Prkdc, DNA-dependent protein kinase catalytic subunit in Rattus norvegicus

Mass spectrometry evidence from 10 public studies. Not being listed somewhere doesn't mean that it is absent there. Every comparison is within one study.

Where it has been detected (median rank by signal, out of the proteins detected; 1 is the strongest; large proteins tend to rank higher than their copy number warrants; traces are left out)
* PC12 cells — no. 120 of 3900 (1 study)
* bone marrow mesenchymal stromal cells — no. 230 of 7300 (1 study)
* R28 cells — no. 1200 of 4200 (1 study)
* heart primordium — no. 1700 of 7200 (1 study)
* primitive heart tube — no. 2400 of 7100 (1 study)
* neurointermediate lobe of pituitary — no. 3000 of 7400 (2 studies, 1400 to 4500)
* left atrium — no. 2800 of 5600 (1 study)
* INS-1E cells — no. 3800 of 10000 (1 study)
* prostate — no. 2500 of 3900 (1 study)
* right ventricle — no. 3000 of 5300 (1 study)

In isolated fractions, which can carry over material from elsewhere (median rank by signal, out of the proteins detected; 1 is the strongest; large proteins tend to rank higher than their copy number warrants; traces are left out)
* INS-1E cells, membranes — no. 1900 of 9300 (1 study)
* L6 myoblasts, membranes — no. 1600 of 6200 (1 study)

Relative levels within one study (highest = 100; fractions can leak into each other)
* left atrium 100, right ventricle 50
* fractions of INS-1E cells: membranes 100, whole 39, nucleus 37, cytoplasm 14

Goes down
* 1 day of differentiation vs undifferentiated myoblasts — membrane-enriched fraction of rat L6 myoblast cell line differentiated into myotubes — 1.4-fold (n=3)
* 3 days of differentiation vs undifferentiated myoblasts — membrane-enriched fraction of rat L6 myoblast cell line differentiated into myotubes — 1.7-fold (n=3)
* 7-day myotubes vs undifferentiated myoblasts — membrane-enriched fraction of rat L6 myoblast cell line differentiated into myotubes — 1.9-fold (n=3)

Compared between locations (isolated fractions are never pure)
* cytoplasm vs total lysate — Rattus norvegicus INS-1E cells — 3.9-fold lower (n=3)
* membrane fraction vs total lysate — Rattus norvegicus INS-1E cells — 2.1-fold higher (n=3)